## Serum proteins in dogs with complicated Babesia rossi babesiosis compared with healthy dogs

Babesia rossi is an intra-erythrocytic protozoan parasite of dogs, spread by ticks. Dogs were classed as having complicated disease if they collapsed, had cerebral signs or died within a day, or if they had severe anaemia or haemoconcentration, azotaemia, high bilirubin, hypoglycaemia, high lactate or a marked left shift. Their serum was compared with that of healthy dogs using tandem mass tags against a pooled internal standard.

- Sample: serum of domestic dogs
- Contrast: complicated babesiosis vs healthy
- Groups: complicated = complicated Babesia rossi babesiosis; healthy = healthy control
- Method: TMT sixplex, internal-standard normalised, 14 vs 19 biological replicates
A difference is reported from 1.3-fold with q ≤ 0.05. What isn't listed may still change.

Of 120 proteins compared, 24 were higher and 16 lower in “complicated” than in “healthy”.

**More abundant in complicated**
- Alpha-1-acid glycoprotein (LOC100685620)  3.3-fold
- Inter-alpha-trypsin inhibitor heavy chain 4 (ITIH4)  2.7-fold
- Uncharacterized protein (LOC100855558)  2.4-fold
- Actin, cytoplasmic 1 (ACTB)  2.4-fold
- Apolipoprotein E (APOE)  2.4-fold
- Hemoglobin subunit beta (HBB)  2.3-fold
- Fibrinogen gamma chain (FGG)  2-fold
- Fibulin-1 (FBLN1)  1.8-fold
- Sulfhydryl oxidase (QSOX1)  1.7-fold
- Fibrinogen alpha chain (FGA)  1.6-fold
- Transforming growth factor-beta-induced protein ig-h3 (TGFBI)  1.6-fold
- Monocyte differentiation antigen CD14 (607076)  1.6-fold
- Ig-like domain-containing protein (A0A5F4C493)  1.6-fold
- Uncharacterized protein (ITIH3)  1.5-fold
- Lactotransferrin (LTF)  1.5-fold
- SERPIN domain-containing protein (SERPINA3)  1.5-fold
- Leucine rich alpha-2-glycoprotein 1 (LRG1)  1.5-fold
- Complement component C6 (C6)  1.4-fold
- Ig-like domain-containing protein (A0A5F4CSP7)  1.4-fold
- Complement factor properdin (CFP)  1.4-fold
- Lipopolysaccharide-binding protein (LBP)  1.3-fold
- Ig-like domain-containing protein (A0A5F4CSF0)  1.3-fold
- Ig-like domain-containing protein (A0A5F4BYG2)  1.3-fold
- Complement factor I (CFI)  1.3-fold

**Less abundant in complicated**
- Plasma retinol-binding protein (RBP4)  2.1-fold
- Paraoxonase (PON3)  1.9-fold
- Histidine rich glycoprotein (HRG)  1.8-fold
- Apolipoprotein A-I (APOA1)  1.5-fold
- Gc-globulin (GC)  1.5-fold
- Uncharacterized protein (LOC611458)  1.5-fold
- Kininogen 1 (KNG1)  1.5-fold
- Albumin (ALB)  1.4-fold
- Uncharacterized protein (TF)  1.4-fold
- Alpha fetoprotein (AFP)  1.4-fold
- Fibronectin (FN1)  1.4-fold
- Sex hormone binding globulin (SHBG)  1.4-fold
- Coagulation factor XI (F11)  1.4-fold
- Complement C8 alpha chain (C8A)  1.3-fold
- Transferrin receptor protein 1 (TFRC)  1.3-fold
- Vitamin K-dependent protein S (PROS1)  1.3-fold

Acute-phase proteins rise strongly, led by alpha-1-acid glycoprotein and inter-alpha-trypsin inhibitor heavy chain 4. Albumin, transferrin, histidine-rich glycoprotein, kininogen, vitamin D-binding protein and apolipoprotein A-I fall. The higher haemoglobin beta chain and cytoplasmic actin fit red-cell destruction and tissue damage in severe disease, but haemolysis during sampling cannot be fully excluded.